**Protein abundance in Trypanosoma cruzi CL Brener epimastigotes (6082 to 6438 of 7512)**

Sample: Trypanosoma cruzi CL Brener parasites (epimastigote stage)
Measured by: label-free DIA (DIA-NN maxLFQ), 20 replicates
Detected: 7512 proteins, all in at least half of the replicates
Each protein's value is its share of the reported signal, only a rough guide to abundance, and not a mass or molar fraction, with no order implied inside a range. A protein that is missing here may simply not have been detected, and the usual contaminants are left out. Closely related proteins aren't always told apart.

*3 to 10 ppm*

| gene | protein |
| --- | --- |
| CapZ-beta | F-actin capping protein beta subunit, putative |
| Tc00.1047053398345.10 | Sey1/RHD3-like three-helix bundle domain-containing protein |
| Tc00.1047053419703.10 | Uncharacterized protein |
| Tc00.1047053422867.10 | Trans-sialidase, putative |
| Tc00.1047053445869.10 | MYND-type domain-containing protein |
| Tc00.1047053448387.9 | Uncharacterized protein |
| Tc00.1047053476421.9 | non-specific serine/threonine protein kinase |
| Tc00.1047053482369.10 | Protein phosphatase 2A regulatory subunit, putative |
| Tc00.1047053503419.40 | Uncharacterized protein |
| Tc00.1047053503431.20 | Uncharacterized protein |
| Tc00.1047053503431.50 | COP9 signalosome complex subunit 3 N-terminal helical repeats domain-containing protein |
| Tc00.1047053503487.30 | Uncharacterized protein |
| Tc00.1047053503489.24 | Tetraspanin |
| Tc00.1047053503521.60 | Uncharacterized protein |
| Tc00.1047053503613.50 | PA domain-containing protein |
| Tc00.1047053503653.90 | Uncharacterized protein |
| Tc00.1047053503697.50 | LisH domain-containing protein |
| Tc00.1047053503723.60 | acid phosphatase |
| Tc00.1047053503789.20 | Transmembrane protein |
| Tc00.1047053503839.30 | Uncharacterized protein |
| Tc00.1047053503847.70 | U3 small nucleolar RNA-associated protein 18 |
| Tc00.1047053503853.10 | CCZ1/INTU/HSP4 first Longin domain-containing protein |
| Tc00.1047053503865.20 | Uncharacterized protein |
| Tc00.1047053503869.30 | Uncharacterized protein |
| Tc00.1047053503893.140 | C2HC/C3H-type domain-containing protein |
| Tc00.1047053503893.160 | Uncharacterized protein |
| Tc00.1047053503909.84 | Calpain-like cysteine peptidase, putative |
| Tc00.1047053503919.40 | Transmembrane protein |
| Tc00.1047053503969.10 | Tubulin delta chain |
| Tc00.1047053503981.80 | URB1 C-terminal domain-containing protein |
| Tc00.1047053504005.20 | N-acetylglucosaminylphosphatidylinositol deacetylase |
| Tc00.1047053504017.30 | Calponin-homology (CH) domain-containing protein |
| Tc00.1047053504021.70 | Uncharacterized protein |
| Tc00.1047053504029.80 | Manganese-dependent ADP-ribose/CDP-alcohol diphosphatase |
| Tc00.1047053504045.50 | GH29D-like beta-sandwich domain-containing protein |
| Tc00.1047053504057.11 | Phospholipid-transporting ATPase |
| Tc00.1047053504085.40 | Uncharacterized protein |
| Tc00.1047053504097.4 | Uncharacterized protein |
| Tc00.1047053504105.230 | Nuclear cap binding complex subunit CBP110 |
| Tc00.1047053504109.120 | Uncharacterized protein |
| Tc00.1047053504109.40 | Uncharacterized protein |
| Tc00.1047053504113.10 | Protein kinase, putative |
| Tc00.1047053504119.20 | AAA+ ATPase domain-containing protein |
| Tc00.1047053504137.40 | Uncharacterized protein |
| Tc00.1047053504149.100 | Nodulin-like domain-containing protein |
| Tc00.1047053504153.220 | DNA repair protein RAD51 homolog 3 |
| Tc00.1047053504153.270 | Uncharacterized protein |
| Tc00.1047053504157.70 | GRIP domain-containing protein |
| Tc00.1047053504157.80 | CCHC-type domain-containing protein |
| Tc00.1047053504159.109 | NOL1/NOP2/Sun domain family member 4 |
| Tc00.1047053504171.50 | Rab3-GAP regulatory subunit N-terminal domain-containing protein |
| Tc00.1047053504227.10 | Uncharacterized protein |
| Tc00.1047053504253.40 | Uncharacterized protein |
| Tc00.1047053504431.50 | Uncharacterized protein |
| Tc00.1047053504797.120 | Phosphotyrosine protein phosphatase I domain-containing protein |
| Tc00.1047053504827.80 | Uncharacterized protein |
| Tc00.1047053504867.114 | phosphatidylinositol-3,4,5-trisphosphate 3-phosphatase |
| Tc00.1047053505051.10 | RING-type domain-containing protein |
| Tc00.1047053505183.40 | DNA repair and recombination protein RAD54, putative |
| Tc00.1047053505555.20 | Uncharacterized protein |
| Tc00.1047053505807.50 | Uncharacterized protein |
| Tc00.1047053505843.40 | Ubiquitin-like modifier-activating enzyme 5 |
| Tc00.1047053505941.40 | Uncharacterized protein |
| Tc00.1047053505943.30 | RNA-editing substrate-binding complex 5 protein domain-containing protein |
| Tc00.1047053505977.13 | Protein kinase, putative |
| Tc00.1047053506151.20 | Uncharacterized protein |
| Tc00.1047053506175.70 | Uncharacterized protein |
| Tc00.1047053506181.130 | Uncharacterized protein |
| Tc00.1047053506207.40 | Uncharacterized protein |
| Tc00.1047053506227.130 | Calpain-like cysteine peptidase, putative |
| Tc00.1047053506227.20 | Uncharacterized protein |
| Tc00.1047053506247.240 | Uncharacterized protein |
| Tc00.1047053506247.460 | COP9 signalosome complex subunit 4 |
| Tc00.1047053506265.60 | ATP pyrophosphate-lyase |
| Tc00.1047053506275.60 | Zinc carboxypeptidase, putative |
| Tc00.1047053506297.200 | inositol-polyphosphate 5-phosphatase |
| Tc00.1047053506359.90 | Uncharacterized protein |
| Tc00.1047053506435.130 | Uncharacterized protein |
| Tc00.1047053506435.180 | Autophagy-related protein 101 |
| Tc00.1047053506457.70 | Transmembrane protein |
| Tc00.1047053506479.110 | Uncharacterized protein |
| Tc00.1047053506493.9 | Uncharacterized protein |
| Tc00.1047053506503.80 | Kinesin, putative |
| Tc00.1047053506505.10 | Uncharacterized protein |
| Tc00.1047053506517.130 | Uncharacterized protein |
| Tc00.1047053506529.490 | Uncharacterized protein |
| Tc00.1047053506529.500 | Uncharacterized protein |
| Tc00.1047053506557.10 | SET domain-containing protein |
| Tc00.1047053506559.40 | Cardiolipin synthetase, putative |
| Tc00.1047053506629.60 | Vesicle-fusing ATPase |
| Tc00.1047053506635.120 | Kinesin-like protein |
| Tc00.1047053506715.50 | V-SNARE coiled-coil homology domain-containing protein |
| Tc00.1047053506727.130 | Uncharacterized protein |
| Tc00.1047053506739.110 | Attractin/MKLN-like beta-propeller domain-containing protein |
| Tc00.1047053506739.70 | Uncharacterized protein |
| Tc00.1047053506743.160 | non-specific serine/threonine protein kinase |
| Tc00.1047053506755.140 | ATP-dependent helicase |
| Tc00.1047053506775.14 | BOP1 N-terminal domain-containing protein |
| Tc00.1047053506777.30 | Exocyst complex component EXOC6/Sec15 N-terminal domain-containing protein |
| Tc00.1047053506797.100 | Short chain dehydrogenase/reductase, putative |
| Tc00.1047053506831.10 | K Homology domain-containing protein |
| Tc00.1047053506835.150 | Protein yippee-like |
| Tc00.1047053506839.20 | PH domain-containing protein |
| Tc00.1047053506859.150 | Uncharacterized protein |
| Tc00.1047053506861.10 | RNA helicase |
| Tc00.1047053506865.10 | Arp2/3 complex 34 kDa subunit |
| Tc00.1047053506883.100 | GTP-binding protein, putative |
| Tc00.1047053506885.364 | Histidine phosphatase superfamily (Branch 1) |
| Tc00.1047053506891.20 | Wd40 repeat domain-containing protein |
| Tc00.1047053506975.66 | Uncharacterized protein |
| Tc00.1047053506977.30 | NTF2-like domain-containing protein |
| Tc00.1047053506999.170 | Uncharacterized protein |
| Tc00.1047053507001.40 | BTB domain-containing protein |
| Tc00.1047053507005.30 | Uncharacterized protein |
| Tc00.1047053507011.80 | Zinc finger protein, putative |
| Tc00.1047053507013.20 | Uncharacterized protein |
| Tc00.1047053507017.90 | RanBP2-type domain-containing protein |
| Tc00.1047053507021.110 | Flavoprotein domain-containing protein |
| Tc00.1047053507023.50 | Papain-like cysteine peptidase |
| Tc00.1047053507031.60 | Nuclear cap binding complex subunit CBP30 |
| Tc00.1047053507047.130 | IQ calmodulin-binding protein |
| Tc00.1047053507047.90 | Fungal lipase-like domain-containing protein |
| Tc00.1047053507063.180 | J domain-containing protein |
| Tc00.1047053507077.50 | Double-stranded DNA-binding domain containing protein |
| Tc00.1047053507087.20 | Kinesin motor domain-containing protein |
| Tc00.1047053507603.140 | Leucine-rich repeat protein (LRRP), putative |
| Tc00.1047053507603.170 | Uncharacterized protein |
| Tc00.1047053507631.10 | Uncharacterized protein |
| Tc00.1047053507649.90 | MIP18 family-like domain-containing protein |
| Tc00.1047053507685.10 | V-SNARE coiled-coil homology domain-containing protein |
| Tc00.1047053507801.150 | Uncharacterized protein |
| Tc00.1047053507801.19 | Dynein heavy chain, putative |
| Tc00.1047053507801.80 | Uncharacterized protein |
| Tc00.1047053507811.114 | Queuine tRNA-ribosyltransferase accessory subunit 2 |
| Tc00.1047053507823.10 | Defective in cullin neddylation protein |
| Tc00.1047053507851.40 | Uncharacterized protein |
| Tc00.1047053507857.40 | RNA helicase |
| Tc00.1047053507867.80 | Uncharacterized protein |
| Tc00.1047053507991.50 | Kinesin, putative |
| Tc00.1047053507993.120 | Calcium-dependent lipid binding protein, putative |
| Tc00.1047053507993.270 | 3-beta hydroxysteroid dehydrogenase/isomerase domain-containing protein |
| Tc00.1047053508051.10 | ABC transmembrane type-1 domain-containing protein |
| Tc00.1047053508153.1000 | Uncharacterized protein |
| Tc00.1047053508153.1070 | Uncharacterized protein |
| Tc00.1047053508153.450 | Uncharacterized protein |
| Tc00.1047053508153.480 | Nuclear condensin complex subunit 3 C-terminal domain-containing protein |
| Tc00.1047053508175.160 | Deoxyuridine triphosphatase, putative |
| Tc00.1047053508179.70 | GPR1/FUN34/yaaH family, putative |
| Tc00.1047053508205.30 | Protein kinase, putative |
| Tc00.1047053508207.45 | Uncharacterized protein |
| Tc00.1047053508233.10 | CID domain-containing protein |
| Tc00.1047053508257.120 | Uncharacterized protein |
| Tc00.1047053508277.30 | Uncharacterized protein |
| Tc00.1047053508307.130 | Uncharacterized protein |
| Tc00.1047053508321.50 | tRNA-binding domain-containing protein |
| Tc00.1047053508347.159 | Mitotubule-associated protein Gb4, putative |
| Tc00.1047053508355.100 | Diacylglycerol acyltransferase, putative |
| Tc00.1047053508355.310 | JmjC domain-containing protein |
| Tc00.1047053508355.70 | Diacylglycerol acyltransferase, putative |
| Tc00.1047053508387.150 | Uncharacterized protein |
| Tc00.1047053508409.140 | Uncharacterized protein |
| Tc00.1047053508409.80 | RanBP2-type domain-containing protein |
| Tc00.1047053508443.50 | Protein root UVB sensitive/RUS domain-containing protein |
| Tc00.1047053508461.110 | RNA polymerase III RPC4 |
| Tc00.1047053508479.224 | Uncharacterized protein |
| Tc00.1047053508479.370 | Syntaxin |
| Tc00.1047053508501.240 | Glycosyl transferase family 11 |
| Tc00.1047053508501.290 | Kinesin-like protein |
| Tc00.1047053508503.90 | Uncharacterized protein |
| Tc00.1047053508515.90 | Uncharacterized protein |
| Tc00.1047053508641.220 | Hexosyltransferase |
| Tc00.1047053508641.250 | Uncharacterized protein |
| Tc00.1047053508641.280 | Fibronectin type-III domain-containing protein |
| Tc00.1047053508641.90 | WASH complex subunit 7 |
| Tc00.1047053508647.100 | TBC1 domain family member 7 |
| Tc00.1047053508647.170 | DNA polymerase theta (Polymerase domain only), putative |
| Tc00.1047053508693.170 | Programmed cell death protein 2 C-terminal domain-containing protein |
| Tc00.1047053508707.100 | Uncharacterized protein |
| Tc00.1047053508707.20 | Rhodanese domain-containing protein |
| Tc00.1047053508707.210 | DNA helicase |
| Tc00.1047053508707.290 | Uncharacterized protein |
| Tc00.1047053508717.33 | ATP-dependent chaperone, putative |
| Tc00.1047053508723.59 | Ubiquitin thioesterase OTU |
| Tc00.1047053508727.54 | Mitochondrial fission 1 protein |
| Tc00.1047053508781.30 | PB1 domain-containing protein |
| Tc00.1047053508795.19 | Protein kinase, putative |
| Tc00.1047053508811.40 | Uncharacterized protein |
| Tc00.1047053508815.120 | Uncharacterized protein |
| Tc00.1047053508817.30 | Uncharacterized protein |
| Tc00.1047053508837.90 | Clu domain-containing protein |
| Tc00.1047053508879.160 | Uncharacterized protein |
| Tc00.1047053508881.150 | WWE domain-containing protein |
| Tc00.1047053508919.100 | Uncharacterized protein |
| Tc00.1047053508919.30 | Uncharacterized protein |
| Tc00.1047053508927.30 | PDEase domain-containing protein |
| Tc00.1047053508943.30 | RNA-binding protein, putative |
| Tc00.1047053508953.40 | Uncharacterized protein |
| Tc00.1047053508955.10 | Syntaxin, putative |
| Tc00.1047053508973.80 | RAVE complex protein Rav1 C-terminal domain-containing protein |
| Tc00.1047053509005.40 | SET domain-containing protein |
| Tc00.1047053509027.40 | Uncharacterized protein |
| Tc00.1047053509053.90 | Uncharacterized protein |
| Tc00.1047053509065.110 | UDP-N-acetylglucosamine--peptide N-acetylglucosaminyltransferase SPINDLY |
| Tc00.1047053509105.120 | Protein kinase, putative |
| Tc00.1047053509109.180 | Xrn1 N-terminal domain-containing protein |
| Tc00.1047053509119.39 | Dynein heavy chain, putative |
| Tc00.1047053509123.30 | Uncharacterized protein |
| Tc00.1047053509151.80 | tRNA/rRNA methyltransferase SpoU type domain-containing protein |
| Tc00.1047053509161.100 | Uncharacterized protein |
| Tc00.1047053509165.49 | Damage-specific DNA binding protein, putative |
| Tc00.1047053509167.110 | S-adenosylmethionine decarboxylase proenzyme, putative |
| Tc00.1047053509167.20 | 3-hydroxy-3-methylglutaryl coenzyme A reductase |
| Tc00.1047053509203.60 | Histone acetyltransferase, putative |
| Tc00.1047053509205.50 | Splicing factor Cactin C-terminal domain-containing protein |
| Tc00.1047053509213.140 | Mitochondrial RNA binding complex 1 subunit |
| Tc00.1047053509233.50 | MGT2 magnesium transporter |
| Tc00.1047053509247.10 | Uncharacterized protein |
| Tc00.1047053509429.130 | Trichohyalin-plectin-homology domain-containing protein |
| Tc00.1047053509429.250 | Ubiquitin hydrolase, putative |
| Tc00.1047053509491.10 | PROP1-like PPR domain-containing protein |
| Tc00.1047053509507.10 | Uncharacterized protein |
| Tc00.1047053509507.20 | Uncharacterized protein |
| Tc00.1047053509509.40 | Cleavage and polyadenylation specificity factor subunit 5 |
| Tc00.1047053509543.40 | NUC153 domain-containing protein |
| Tc00.1047053509553.10 | EF-hand domain-containing protein |
| Tc00.1047053509567.60 | Uncharacterized protein |
| Tc00.1047053509575.10 | Retrotransposon hot spot (RHS) protein, putative |
| Tc00.1047053509599.110 | Xrn1 N-terminal domain-containing protein |
| Tc00.1047053509601.30 | Ubiquitin-like domain-containing protein |
| Tc00.1047053509647.50 | Uncharacterized protein |
| Tc00.1047053509663.30 | dTMP kinase |
| Tc00.1047053509695.80 | SET domain-containing protein |
| Tc00.1047053509715.26 | Peroxisome assembly protein 22 |
| Tc00.1047053509715.60 | Chromatin binding protein |
| Tc00.1047053509747.60 | Uncharacterized protein |
| Tc00.1047053509803.30 | PhoD-like phosphatase metallophosphatase domain-containing protein |
| Tc00.1047053509827.10 | Uncharacterized protein |
| Tc00.1047053509837.20 | Uncharacterized protein |
| Tc00.1047053509875.260 | DUF3592 domain-containing protein |
| Tc00.1047053509877.60 | Uncharacterized protein |
| Tc00.1047053509893.29 | Uncharacterized protein |
| Tc00.1047053509965.130 | Uncharacterized protein |
| Tc00.1047053509965.319 | Spindle pole body component |
| Tc00.1047053510003.30 | 1-phosphatidylinositol 4-kinase |
| Tc00.1047053510031.50 | ATP-dependent RNA helicase |
| Tc00.1047053510075.30 | Myotubularin phosphatase domain-containing protein |
| Tc00.1047053510089.130 | Protein kinase, putative |
| Tc00.1047053510089.170 | non-specific serine/threonine protein kinase |
| Tc00.1047053510091.50 | J domain-containing protein |
| Tc00.1047053510105.130 | Phosphatidylinositol-4-phosphate 5-kinase type II beta, putative |
| Tc00.1047053510155.30 | Uncharacterized protein |
| Tc00.1047053510181.100 | Acid phosphatase, putative |
| Tc00.1047053510181.30 | ATP-dependent DEAD/H RNA helicase, putative |
| Tc00.1047053510183.40 | Uncharacterized protein |
| Tc00.1047053510187.180 | Gamma tubulin complex component protein N-terminal domain-containing protein |
| Tc00.1047053510187.280 | Haloacid dehalogenase-like hydrolase |
| Tc00.1047053510187.460 | F-box domain-containing protein |
| Tc00.1047053510219.40 | Uncharacterized protein |
| Tc00.1047053510221.10 | RNA pseudouridylate synthase, putative |
| Tc00.1047053510243.119 | COPI associated protein |
| Tc00.1047053510257.120 | Tetratricopeptide repeat protein 29 |
| Tc00.1047053510257.20 | PRA1 family protein |
| Tc00.1047053510285.120 | Conserved oligomeric Golgi complex subunit 2 |
| Tc00.1047053510289.60 | Uncharacterized protein |
| Tc00.1047053510297.110 | Uncharacterized protein |
| Tc00.1047053510299.20 | Uncharacterized protein |
| Tc00.1047053510303.260 | Uncharacterized protein |
| Tc00.1047053510315.30 | Serine protease |
| Tc00.1047053510329.140 | CCHC-type domain-containing protein |
| Tc00.1047053510329.150 | Retinol dehydrogenase 14 |
| Tc00.1047053510329.220 | Uncharacterized protein |
| Tc00.1047053510347.60 | Protein kinase, putative |
| Tc00.1047053510357.110 | Uncharacterized protein |
| Tc00.1047053510357.50 | J domain-containing protein |
| Tc00.1047053510431.230 | Uncharacterized protein |
| Tc00.1047053510437.30 | Uncharacterized protein |
| Tc00.1047053510493.20 | Uncharacterized protein |
| Tc00.1047053510531.109 | Dynein heavy chain, cytosolic, putative |
| Tc00.1047053510535.50 | Uncharacterized protein |
| Tc00.1047053510615.4 | Uncharacterized protein |
| Tc00.1047053510659.104 | poly(ADP-ribose) glycohydrolase |
| Tc00.1047053510659.250 | 1-alkyl-2-acetylglycerophosphocholine esterase |
| Tc00.1047053510659.279 | Nucleic acid binding protein, putative |
| Tc00.1047053510689.14 | NADH dehydrogenase [ubiquinone] 1 beta subcomplex subunit 11, mitochondrial |
| Tc00.1047053510725.90 | Uncharacterized protein |
| Tc00.1047053510729.150 | Tubulin tyrosine ligase, putative |
| Tc00.1047053510729.240 | Uncharacterized protein |
| Tc00.1047053510747.170 | HECT domain-containing protein |
| Tc00.1047053510747.34 | Uncharacterized protein |
| Tc00.1047053510753.30 | Autophagy-related protein 2 |
| Tc00.1047053510755.19 | Autophagy-related protein 2 |
| Tc00.1047053510761.30 | RNA 3'-terminal phosphate cyclase-like protein, putative |
| Tc00.1047053510785.10 | ABC transporter domain-containing protein |
| Tc00.1047053510799.18 | LisH domain-containing protein |
| Tc00.1047053510799.70 | Plus3 domain-containing protein |
| Tc00.1047053510837.30 | CorA-like Mg2+ transporter protein |
| Tc00.1047053510857.4 | Uncharacterized protein |
| Tc00.1047053510889.310 | Uncharacterized protein |
| Tc00.1047053510901.160 | SMP-LTD domain-containing protein |
| Tc00.1047053510901.170 | Uncharacterized protein |
| Tc00.1047053511001.220 | SET domain-containing protein |
| Tc00.1047053511071.80 | UBC core domain-containing protein |
| Tc00.1047053511075.60 | mitogen-activated protein kinase kinase |
| Tc00.1047053511127.220 | Protein kinase, putative |
| Tc00.1047053511127.390 | Mon2 C-terminal domain-containing protein |
| Tc00.1047053511141.10 | Uncharacterized protein |
| Tc00.1047053511153.120 | Pantothenate kinase subunit, putative |
| Tc00.1047053511153.130 | DNA-direcetd RNA polymerase II, subunit 9, putative |
| Tc00.1047053511167.50 | Uncharacterized protein |
| Tc00.1047053511169.29 | Tubulin-tyrsoine ligase-like protein, putative |
| Tc00.1047053511191.19 | Ras-related protein Rab-21 |
| Tc00.1047053511209.50 | T-cell immunomodulatory protein TIP C2 domain-containing protein |
| Tc00.1047053511229.90 | Leucine-rich repeat protein (LRRP) |
| Tc00.1047053511273.50 | J domain-containing protein |
| Tc00.1047053511283.170 | U3 small nucleolar RNA-associated protein 14 |
| Tc00.1047053511283.240 | Leucine-rich repeat protein (LRRP) |
| Tc00.1047053511285.100 | MARVEL domain-containing protein |
| Tc00.1047053511287.170 | t-SNARE coiled-coil homology domain-containing protein |
| Tc00.1047053511287.60 | Leucine-rich repeat protein (LRRP) |
| Tc00.1047053511311.60 | Amidase domain-containing protein |
| Tc00.1047053511353.50 | Uncharacterized protein |
| Tc00.1047053511367.260 | Ubiquitin carboxyl-terminal hydrolase |
| Tc00.1047053511381.60 | LSM domain-containing protein |
| Tc00.1047053511389.70 | Uncharacterized protein |
| Tc00.1047053511391.210 | EF-hand domain-containing protein |
| Tc00.1047053511393.60 | mitogen-activated protein kinase kinase |
| Tc00.1047053511395.80 | EF-hand domain-containing protein |
| Tc00.1047053511507.39 | Intraflagellar transport (IFT) protein, putative |
| Tc00.1047053511509.30 | non-specific serine/threonine protein kinase |
| Tc00.1047053511511.40 | Mitochondrial carrier protein |
| Tc00.1047053511517.80 | Replication factor C, subunit 2, putative |
| Tc00.1047053511523.30 | Myosin motor domain-containing protein |
| Tc00.1047053511529.30 | COMPASS component SWD2 |
| Tc00.1047053511531.9 | Chaperone DnaJ protein, putative |
| Tc00.1047053511555.110 | Uncharacterized protein |
| Tc00.1047053511575.120 | JAB1/MPN/MOV34 metalloenzyme domain-containing protein |
| Tc00.1047053511575.90 | Uncharacterized protein |
| Tc00.1047053511583.20 | CCHC-type domain-containing protein |
| Tc00.1047053511589.150 | Uncharacterized protein |
| Tc00.1047053511621.130 | Uncharacterized protein |
| Tc00.1047053511621.140 | Uncharacterized protein |
| Tc00.1047053511655.20 | Uncharacterized protein |
| Tc00.1047053511693.120 | N-terminal Ras-GEF domain-containing protein |
| Tc00.1047053511727.240 | Uncharacterized protein |
| Tc00.1047053511733.30 | Mitochondrial protein |
| Tc00.1047053511739.30 | Ubiquitin-like domain-containing protein |
| Tc00.1047053511751.14 | HYDIN/VesB/CFA65-like Ig-like domain-containing protein |
| Tc00.1047053511753.100 | ABC transporter, putative |
| Tc00.1047053511755.50 | Phospholipid/glycerol acyltransferase domain-containing protein |
| Tc00.1047053511761.89 | Transmembrane protein |
| Tc00.1047053511807.150 | Sister chromatid cohesion protein DCC1 |
| Tc00.1047053511807.180 | Uncharacterized protein |
| Tc00.1047053511825.30 | Uncharacterized protein |
| Tc00.1047053511855.80 | Cytoplasmic tRNA 2-thiolation protein 2 |
| Tc00.1047053511871.100 | Flagellum attachment zone protein 13 |
| Tc00.1047053511903.250 | Uncharacterized protein |
| Tc00.1047053511911.140 | Uncharacterized protein |